Title: Lamtor4 Ragulator complex protein LAMTOR4, Mus musculus [Q8CF66]

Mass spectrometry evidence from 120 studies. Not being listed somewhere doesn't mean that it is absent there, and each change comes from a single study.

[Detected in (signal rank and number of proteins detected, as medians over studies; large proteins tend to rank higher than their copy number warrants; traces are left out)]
• cultured microglia: no. 940 of 7000 (1 study)
• MII oocytes: no. 920 of 5200 (2 studies, 680 to 1200)
• microglia: no. 1400 of 7000 (5 studies, 850 to 2300)
• late 1-cell embryo: no. 1200 of 5200 (2 studies, 640 to 1800)
• oocytes: no. 1200 of 4700 (2 studies)
• monocytic MDSCs: no. 740 of 1900 (1 study)
• spinal cord macrophages: no. 1700 of 8400 (1 study)
• GT1-7 cells: no. 1300 of 4200 (1 study)
• subcutaneous white adipose tissue: no. 1700 of 6900 (2 studies, 990 to 2400)
• late 2-cell embryo: no. 1500 of 5200 (2 studies, 590 to 2400)
• bone marrow-derived macrophages: no. 1700 of 6300 (6 studies, 840 to 4700)
• Hepa 1-6 cells: no. 1600 of 6100 (2 studies, 490 to 2800)
• immortalized bone marrow-derived macrophages: no. 1200 of 3200 (2 studies, 1200 to 1300)
• pancreatic beta cells: no. 1200 of 2700 (2 studies, 510 to 1900)
• Neuro-2a cells: no. 1700 of 5500 (2 studies, 1500 to 1900)
• pancreatic cancer cells: no. 1900 of 7100 (1 study)
• gonadal white adipocytes: no. 2000 of 7600 (1 study)
• epididymal white adipose tissue: no. 1900 of 6700 (2 studies, 1500 to 2200)
• ovary: no. 2100 of 7900 (1 study)
• cortical neurons: no. 1800 of 5500 (2 studies, 1400 to 2200)
• CD4+ T cells: no. 1900 of 6100 (3 studies, 1600 to 2500)
• spleen: no. 2500 of 8100 (5 studies, 2100 to 3000)
• small intestine: no. 2400 of 6900 (1 study)
• kidney: no. 2600 of 7400 (5 studies, 1400 to 3800)
• C2C12 myotubes: no. 2200 of 5300 (2 studies, 1800 to 2600)
• alveolar macrophages: no. 2000 of 4000 (1 study)
• spinal cord stem cell cultures: no. 2800 of 7700 (1 study)
• brain: no. 2300 of 5300 (7 studies, 1600 to 4100)
• skeletal muscle: no. 2800 of 7500 (2 studies, 2500 to 3100)
• 2-cell embryo: no. 1500 of 2200 (1 study)
• colon: no. 3200 of 9400 (2 studies, 2500 to 3800)
• CD8+ T cells: no. 2800 of 7100 (3 studies, 2400 to 4000)
• brown adipose tissue: no. 2600 of 6000 (3 studies, 2500 to 3500)
• iKras PDAC cells: no. 2400 of 5100 (1 study)
• macrophages: no. 2600 of 5500 (2 studies, 1400 to 3700)
• T cells: no. 3100 of 7400 (1 study)
• pancreas: no. 3100 of 7400 (2 studies, 3000 to 3100)
• dorsal root ganglion: no. 3400 of 8800 (2 studies, 2000 to 4700)
• astrocytes: no. 2800 of 6200 (1 study)
• cortical cultures: no. 2300 of 4200 (1 study)
• glomerulus: no. 2900 of 6300 (1 study)
• lung: no. 3400 of 8800 (4 studies, 2900 to 4500)
• neocortex: no. 2700 of 5100 (1 study)
• cortical cultures (Mus musculus with Human alphaherpesvirus 1): no. 2400 of 4100 (1 study)
• cardiomyocytes: no. 2900 of 5500 (1 study)
• liver: no. 3200 of 6500 (9 studies, middle half 3000 to 3600)
• hippocampus: no. 2900 of 5200 (4 studies, 2300 to 3400)
• soleus muscle: no. 2600 of 4200 (1 study)
• thoracic aorta: no. 3600 of 7900 (1 study)
• stomach: no. 3700 of 8000 (2 studies, 2900 to 4400)
• brain endothelial cells: no. 3600 of 7200 (1 study)
• small cell lung cancer cells: no. 3200 of 5700 (1 study)
• intestine: no. 3800 of 7800 (2 studies, 3400 to 4200)
• cytotoxic T cells: no. 3500 of 6300 (2 studies, 2800 to 4200)
• thymus: no. 4100 of 7900 (2 studies, 3300 to 5000)
• left atrium: no. 3500 of 5500 (1 study)
• cardiac outflow tract: no. 3800 of 6200 (1 study)
• testis: no. 4800 of 9500 (2 studies, 2700 to 6900)
• B cells: no. 3800 of 6000 (1 study)
• neuroblastoma tumor: no. 4500 of 8200 (2 studies, 2100 to 7000)
• blood progenitor cells: no. 4600 of 8300 (1 study)
• IMG microglial cells: no. 4600 of 8100 (1 study)
• primary neurons: no. 4900 of 9200 (1 study)
• pancreatic islets: no. 4800 of 8500 (2 studies, 3900 to 5600)
• activated B cells: no. 4600 of 7800 (2 studies, 3600 to 5500)
• posterior presomitic mesoderm: no. 4800 of 7400 (1 study)
• hepatoma cells: no. 5300 of 8600 (1 study)
• somites: no. 5200 of 7500 (1 study)
• hippocampal neurons: no. 5400 of 8000 (1 study)

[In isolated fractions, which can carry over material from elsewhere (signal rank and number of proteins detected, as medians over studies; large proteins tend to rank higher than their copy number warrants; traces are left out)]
• RAW264.7 cells, phagosomes: no. 360 of 2800 (1 study)
• GT1-7 cells, light organelle pellet: no. 420 of 3500 (1 study)
• E0771 LM2 cells, plasma membrane: no. 740 of 3300 (1 study)
• bone marrow, membranes: no. 1300 of 8500 (1 study)
• cortical neuron soma, soma: no. 1300 of 5800 (1 study)
• hippocampus, synaptosomes: no. 1300 of 5000 (1 study)
• kidney, nuclear extract: no. 1800 of 7200 (1 study)

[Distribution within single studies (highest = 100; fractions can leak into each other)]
• 4-cell embryo 100, morula 81, 8-cell embryo 81, late 2-cell embryo 64, down to blastocyst 38
• cultured microglia 100, microglia 45
• fractions of 4T1 cells: 2800 g pellet 100, motile vesicles 57, blebbisomes 54, small extracellular vesicles 52, down to large extracellular vesicles 33

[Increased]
• B cells purified from lymph nodes of adult C57BL/6 mice; anti-CD40 (40 h) vs naive: 1.8x (n=3)
• membrane fraction of bone marrow cells from INR leukemic mice cultured ex vivo; methyl beta-cyclodextrin (24 h) vs vehicle: 1.7x (n=3)
• mouse embryonic fibroblasts and early iPSC colonies during reprogramming with Yamanaka factors; CYLD-deficient vs wild-type, day 3 of reprogramming: 2.1x (n=3)
• mouse embryonic fibroblasts and early iPSC colonies during reprogramming with Yamanaka factors; CYLD-deficient vs wild-type, day 4 of reprogramming: 1.7x (n=3)
• mouse EPP2 pancreatic cancer cells with doxycycline-induced Cas9; Ctu1 knockout vs control, both with 50 nM rapamycin: 1.6x (n=5)
• mouse EPP2 pancreatic cancer cells with doxycycline-induced Cas9; Elp3 knockout vs control, both with 50 nM rapamycin: 2.1x (n=5)
• acutely isolated (CD11b MACS) microglia from mice; Cln3Δex7/8 homozygous vs control, at 12 months of age: 1.7x (n=4)
• oocytes isolated from mouse ovaries; postnatal day 15 vs day 10: 1.6x (n=6)

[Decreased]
• brain of C57BL/6J mice; 4 weeks vs 1 week of age: 1.6x (n=9)
• brown adipose tissue of mice; Emc3 knockout vs floxed control: 1.7x (n=3)
• primary CD4+ T cells from mice transduced with an empty vector; CD3/CD28 activation for 48 h vs non-stimulated, empty vector: 2.7x (n=4)
• mouse embryonic fibroblasts and early iPSC colonies during reprogramming with Yamanaka factors; day 3 vs day 0 of reprogramming, CYLD-deficient: 1.6x (n=3)
• phagosomes isolated from RAW264.7 mouse macrophages; IFN-γ activation vs resting: 2x (n=3)

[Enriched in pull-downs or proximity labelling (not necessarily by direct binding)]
• anti-HA pull-downs from immortalized mouse embryonic fibroblasts; LysoTag lysosome IP vs mock IP, wild-type VPS35: 51x (n=6)
• anti-HA pull-downs from immortalized mouse embryonic fibroblasts; LysoTag lysosome IP vs mock IP, VPS35 D620N: quantified only in D620N lysosome IP (n=6)
• anti-HA pull-downs from homozygous VPS35 D620N knock-in mouse embryonic fibroblasts; LysoTag lysosome IP vs mock IP: 28x (n=6)
• lysosomal immunoprecipitates from doxycycline-inducible Cas9 mouse embryonic fibroblasts expressing TMEM192 tags; TMEM192-3xHA Lyso-IP vs TMEM192-2xFlag control IP: 3.6x (n=4)
• lysosome immunoprecipitates from liver of adult mice; LysoTag (L+) lysosome IP vs control (L-) IP: 83x (n=3)
• anti-TBL1XR1 pull-downs from mouse MIN6 insulinoma cells vs anti-FLAG control pull-downs from mouse MIN6 insulinoma cells; anti-TBL1XR1 pull-down vs anti-FLAG control pull-down: 2.7x (n=4)
• anti-HA lysosome immunoprecipitates from mouse Neuro-2a neuroblastoma cells; TMEM192-3xHA anti-HA LysoIP vs untagged background, cells without human APOE: 49x (n=3)
• anti-HA lysosome immunoprecipitates from mouse Neuro-2a neuroblastoma cells; TMEM192-3xHA anti-HA LysoIP vs untagged background, cells expressing human APOE3: 57x (n=3)
• anti-HA lysosome immunoprecipitates from mouse Neuro-2a neuroblastoma cells; TMEM192-3xHA anti-HA LysoIP vs untagged background, cells expressing human APOE4: 86x (n=3)

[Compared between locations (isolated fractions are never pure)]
• Mus musculus; dorsal spinal cord vs dorsal root ganglia: 1.6x lower (n=6)
• Mus musculus nuclear extract; kidney vs liver, ZT4: 4.1x higher (n=3)
• Mus musculus nuclear extract; kidney vs liver, ZT7: 3.4x higher (n=3)
• Mus musculus nuclear extract; lung vs liver, ZT7: 4x higher (n=3)